Title: Probable carboxylesterase SOBER1-like (At4g22300) in Arabidopsis thaliana

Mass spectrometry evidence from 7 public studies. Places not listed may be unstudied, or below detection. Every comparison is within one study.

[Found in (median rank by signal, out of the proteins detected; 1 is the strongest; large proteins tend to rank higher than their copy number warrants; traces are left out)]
seedling; #2400 of 6100 (3 studies, 1500 to 4700)
whole plant; #4100 of 7700 (2 studies, 3400 to 4800)

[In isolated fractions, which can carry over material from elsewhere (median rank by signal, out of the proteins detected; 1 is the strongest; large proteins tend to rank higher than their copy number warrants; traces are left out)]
cell suspension culture, soluble fraction; #1700 of 6000 (1 study)

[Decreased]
96 h white light vs 0 h (etiolated) [whole seedlings of Arabidopsis thaliana Col-0 grown 3 days in the dark]: 3-fold (n=3)